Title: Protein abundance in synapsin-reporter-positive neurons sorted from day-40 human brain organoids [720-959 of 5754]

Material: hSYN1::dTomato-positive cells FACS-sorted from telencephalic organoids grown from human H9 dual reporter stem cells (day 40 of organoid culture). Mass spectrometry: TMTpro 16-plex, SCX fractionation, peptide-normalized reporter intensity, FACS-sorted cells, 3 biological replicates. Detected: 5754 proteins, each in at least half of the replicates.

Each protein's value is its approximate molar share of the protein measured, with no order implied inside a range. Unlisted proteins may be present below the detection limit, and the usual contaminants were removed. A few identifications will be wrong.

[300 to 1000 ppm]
Gene name	Protein name
ACAT1	Acetyl-CoA acetyltransferase, mitochondrial
ACSL4	Long-chain-fatty-acid--CoA ligase 4
ADAR	Double-stranded RNA-specific adenosine deaminase
AK2	Adenylate kinase 2, mitochondrial
ALDH7A1	Alpha-aminoadipic semialdehyde dehydrogenase
ALDOC	Fructose-bisphosphate aldolase C
ARL6IP5	PRA1 family protein 3
ARPC1A	Actin-related protein 2/3 complex subunit 1A
ARPP19	cAMP-regulated phosphoprotein 19
ATP6V1A	V-type proton ATPase catalytic subunit A
ATP6V1F	V-type proton ATPase subunit F
ATP6V1G2	V-type proton ATPase subunit G 2
BAX	Apoptosis regulator BAX
BLMH	Bleomycin hydrolase
BUD31	Protein BUD31 homolog
BZW1	eIF5-mimic protein 2
C11orf98	Uncharacterized protein C11orf98
CARHSP1	Calcium-regulated heat-stable protein 1
CDV3	Protein CDV3 homolog
CEND1	Cell cycle exit and neuronal differentiation protein 1
CFL2	Cofilin-2
CHMP4B	Charged multivesicular body protein 4b
CORO1A	Coronin-1A
DCTN3	Dynactin subunit 3
DCUN1D1	DCN1-like protein 1
DLST	Dihydrolipoyllysine-residue succinyltransferase component of 2-oxoglutarate dehydrogenase complex, mitochondrial
EIF2S1	Eukaryotic translation initiation factor 2 subunit 1
EIF3L	Eukaryotic translation initiation factor 3 subunit L
EIF4G2	Eukaryotic translation initiation factor 4 gamma 2
ENY2	Transcription and mRNA export factor ENY2
EPRS1	Bifunctional glutamate/proline--tRNA ligase
FH	Fumarate hydratase, mitochondrial
GLYR1	Cytokine-like nuclear factor N-PAC
GMPS	GMP synthase [glutamine-hydrolyzing]
GTF2F2	General transcription factor IIF subunit 2
HDAC2	Histone deacetylase 2
IK	Protein Red
IMPDH2	Inosine-5'-monophosphate dehydrogenase 2
LZIC	Protein LZIC
MCTS1	Malignant T-cell-amplified sequence 1
MTCH2	Mitochondrial carrier homolog 2
NAE1	NEDD8-activating enzyme E1 regulatory subunit
NAP1L5	Nucleosome assembly protein 1-like 5
NDUFS3	NADH dehydrogenase [ubiquinone] iron-sulfur protein 3, mitochondrial
NDUFS4	NADH dehydrogenase [ubiquinone] iron-sulfur protein 4, mitochondrial
NDUFS6	NADH dehydrogenase [ubiquinone] iron-sulfur protein 6, mitochondrial
NDUFV1	NADH dehydrogenase [ubiquinone] flavoprotein 1, mitochondrial
NUDT5	ADP-sugar pyrophosphatase
PDCD6	Programmed cell death protein 6
PGRMC2	Membrane-associated progesterone receptor component 2
PHF6	PHD finger protein 6
PHYHIPL	Phytanoyl-CoA hydroxylase-interacting protein-like
PPIH	Peptidyl-prolyl cis-trans isomerase H
PPM1G	Protein phosphatase 1G
PPP1R8	Nuclear inhibitor of protein phosphatase 1
PRKACA	cAMP-dependent protein kinase catalytic subunit alpha
PSMB1	Proteasome subunit beta type-1
PSMD6	26S proteasome non-ATPase regulatory subunit 6
PSMD9	26S proteasome non-ATPase regulatory subunit 9
RAB3A	Ras-related protein Rab-3A
RAMAC	RNA guanine-N7 methyltransferase activating subunit
RBM12	RNA-binding protein 12
RHOA	Transforming protein RhoA
RO60	RNA-binding protein RO60
RPA1	Replication protein A 70 kDa DNA-binding subunit
RTN1	Reticulon-1
SCARB2	Lysosome membrane protein 2
SEC61B	Protein transport protein Sec61 subunit beta
SKIC8	Superkiller complex protein 8
SLC25A11	Mitochondrial 2-oxoglutarate/malate carrier protein
SLC25A5	ADP/ATP translocase 2
SMARCE1	SWI/SNF-related matrix-associated actin-dependent regulator of chromatin subfamily E member 1
SNRNP200	U5 small nuclear ribonucleoprotein 200 kDa helicase
SNW1	SNW domain-containing protein 1
SNX12	Sorting nexin-12
SOD2	Superoxide dismutase [Mn], mitochondrial
SPIN1	Spindlin-1
SS18L1	Calcium-responsive transactivator
STX7	Syntaxin-7
TFG	Protein TFG
TMED10	Transmembrane emp24 domain-containing protein 10
TPR	Nucleoprotein TPR
TSC22D3	TSC22 domain family protein 3
U2SURP	U2 snRNP-associated SURP motif-containing protein
UBAP2L	Ubiquitin-associated protein 2-like
UBLCP1	Ubiquitin-like domain-containing CTD phosphatase 1
UQCRC1	Cytochrome b-c1 complex subunit 1, mitochondrial
UQCRQ	Cytochrome b-c1 complex subunit 8
USP14	Ubiquitin carboxyl-terminal hydrolase 14
USP5	Ubiquitin carboxyl-terminal hydrolase 5
VAT1L	Synaptic vesicle membrane protein VAT-1 homolog-like
XPO1	Exportin-1
YTHDC1	YTH domain-containing protein 1

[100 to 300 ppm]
Gene	Description
ACIN1	Apoptotic chromatin condensation inducer in the nucleus
ACLY	ATP-citrate synthase
ACTL6B	Actin-like protein 6B
ADRM1	Proteasomal ubiquitin receptor ADRM1
AHSA1	Activator of 90 kDa heat shock protein ATPase homolog 1
ALDH3A2	Aldehyde dehydrogenase family 3 member A2
ARPC5	Actin-related protein 2/3 complex subunit 5
ATP5F1D	ATP synthase F(1) complex subunit delta, mitochondrial
ATP6V1G1	V-type proton ATPase subunit G 1
ATXN10	Ataxin-10
BAZ1B	Tyrosine-protein kinase BAZ1B
BCAS2	Pre-mRNA-splicing factor SPF27
BRD3	Bromodomain-containing protein 3
CAB39	Calcium-binding protein 39
CD59	CD59 glycoprotein
CDC5L	Cell division cycle 5-like protein
CDK5	Cyclin-dependent kinase 5
CELF1	CUGBP Elav-like family member 1
CEP170	Centrosomal protein of 170 kDa
CGGBP1	CGG triplet repeat-binding protein 1
CHAMP1	Chromosome alignment-maintaining phosphoprotein 1
CHLSN	Protein cholesin
CNN2	Calponin-2
CNN3	Calponin-3
COPB2	Coatomer subunit beta'
CORO2B	Coronin-2B
COX5A	Cytochrome c oxidase subunit 5A, mitochondrial
COX7A2	Cytochrome c oxidase subunit 7A2, mitochondrial
COX7C	Cytochrome c oxidase subunit 7C, mitochondrial
CPSF7	Cleavage and polyadenylation specificity factor subunit 7
CSE1L	Exportin-2
CTCF	Transcriptional repressor CTCF
CTSB	Cathepsin B
CUL3	Cullin-3
CYB5A	Cytochrome b5
CYRIB	CYFIP-related Rac1 interactor B
DBNL	Drebrin-like protein
DDX23	Probable ATP-dependent RNA helicase DDX23
DIABLO	Diablo IAP-binding mitochondrial protein
DNAJA2	DnaJ homolog subfamily A member 2
DNAJB1	DnaJ homolog subfamily B member 1
DNAJB11	DnaJ homolog subfamily B member 11
DNM1L	Dynamin-1-like protein
DTYMK	Thymidylate kinase
DUSP3	Dual specificity protein phosphatase 3
EIF2B1	Translation initiation factor eIF2B subunit alpha
EIF3B	Eukaryotic translation initiation factor 3 subunit B
EIF3E	Eukaryotic translation initiation factor 3 subunit E
EIF5	Eukaryotic translation initiation factor 5
ENSA	Alpha-endosulfine
ESD	S-formylglutathione hydrolase
FABP3	Fatty acid-binding protein, heart
FAM98B	Protein FAM98B
FASN	Fatty acid synthase
FEN1	Flap endonuclease 1
FHL1	Four and a half LIM domains protein 1
FN3K	Fructosamine-3-kinase
FRG1	Protein FRG1
FYTTD1	UAP56-interacting factor
GARS1	Glycine--tRNA ligase
GGCT	Gamma-glutamylcyclotransferase
GLUD1	Glutamate dehydrogenase 1, mitochondrial
GMFB	Glia maturation factor beta
GNAO1	Guanine nucleotide-binding protein G(o) subunit alpha
GOT1	Aspartate aminotransferase, cytoplasmic
GPM6A	Neuronal membrane glycoprotein M6-a
GPX4	Phospholipid hydroperoxide glutathione peroxidase GPX4
GTF2F1	General transcription factor IIF subunit 1
HACD3	Very-long-chain (3R)-3-hydroxyacyl-CoA dehydratase 3
HADHB	Trifunctional enzyme subunit beta, mitochondrial
HCFC1	Host cell factor 1
HEBP2	Heme-binding protein 2
HGS	Hepatocyte growth factor-regulated tyrosine kinase substrate
HINT3	Adenosine 5'-monophosphoramidase HINT3
HSPH1	Heat shock protein 105 kDa
IMPA1	Inositol monophosphatase 1
JPT2	Jupiter microtubule associated homolog 2
KDM1A	Lysine-specific histone demethylase 1A
LAMTOR2	Ragulator complex protein LAMTOR2
LBR	Delta(14)-sterol reductase LBR
LGALS1	Galectin-1
LMAN2	Vesicular integral-membrane protein VIP36
LSM14A	Protein LSM14 homolog A
LSM7	U6 snRNA-associated Sm-like protein LSm7
LTA4H	Leukotriene A-4 hydrolase
LUC7L	Putative RNA-binding protein Luc7-like 1
MAP4	Microtubule-associated protein 4
MAPK1	Mitogen-activated protein kinase 1
MESD	LRP chaperone MESD
MPDU1	Mannose-P-dolichol utilization defect 1 protein
MTCL3	Microtubule cross-linking factor 3
NANS	N-acetylneuraminate-9-phosphate synthase
NAP1L4	Nucleosome assembly protein 1-like 4
NCAM1	Neural cell adhesion molecule 1
NDUFB9	NADH dehydrogenase [ubiquinone] 1 beta subcomplex subunit 9
NDUFS1	NADH-ubiquinone oxidoreductase 75 kDa subunit, mitochondrial
NECAP1	Adaptin ear-binding coat-associated protein 1
NEFM	Neurofilament medium polypeptide
NHP2	H/ACA ribonucleoprotein complex subunit 2
NIPSNAP3A	Protein NipSnap homolog 3A
NUCB2	Nucleobindin-2
OAT	Ornithine aminotransferase, mitochondrial
OPA1	Dynamin-like GTPase OPA1, mitochondrial
OXCT1	Succinyl-CoA:3-ketoacid coenzyme A transferase 1, mitochondrial
PCNA	Proliferating cell nuclear antigen
PCYOX1	Prenylcysteine oxidase 1
PDS5B	Sister chromatid cohesion protein PDS5 homolog B
PPP5C	Serine/threonine-protein phosphatase 5
PREP	Prolyl endopeptidase
PRPF31	U4/U6 small nuclear ribonucleoprotein Prp31
PRPF40A	Pre-mRNA-processing factor 40 homolog A
PSMD13	26S proteasome non-ATPase regulatory subunit 13
PSMD7	26S proteasome non-ATPase regulatory subunit 7
PTPN1	Tyrosine-protein phosphatase non-receptor type 1
PUDP	Pseudouridine-5'-phosphatase
PYM1	Partner of Y14 and mago
RAE1	mRNA export factor RAE1
RALYL	RNA-binding Raly-like protein
RANGAP1	Ran GTPase-activating protein 1
RCC2	Protein RCC2
RHEB	GTP-binding protein Rheb
RPS27A	Ubiquitin-ribosomal protein eS31 fusion protein
SART3	Spliceosome associated factor 3, U4/U6 recycling protein
SEPHS1	Selenide, water dikinase 1
SERF2	Small EDRK-rich factor 2
SF3A2	Splicing factor 3A subunit 2
SHMT2	Serine hydroxymethyltransferase, mitochondrial
SHTN1	Shootin-1
SMS	Spermine synthase
SPCS2	Signal peptidase complex subunit 2
SPTBN1	Spectrin beta chain, non-erythrocytic 1
SRP72	Signal recognition particle subunit SRP72
SUGT1	Protein SGT1 homolog
TCOF1	Treacle protein
TERF2	Telomeric repeat-binding factor 2
TIA1	Cytotoxic granule associated RNA binding protein TIA1
TMX1	Thioredoxin-related transmembrane protein 1
TOMM70	Mitochondrial import receptor subunit TOM70
TRAPPC3	Trafficking protein particle complex subunit 3
UBE2K	Ubiquitin-conjugating enzyme E2 K
UBXN7	UBX domain-containing protein 7
UQCR10	Cytochrome b-c1 complex subunit 9
VPS35	Vacuolar protein sorting-associated protein 35
WBP2	WW domain-binding protein 2
YIPF5	Protein YIPF5
ZC2HC1A	Zinc finger C2HC domain-containing protein 1A
ZNF326	DBIRD complex subunit ZNF326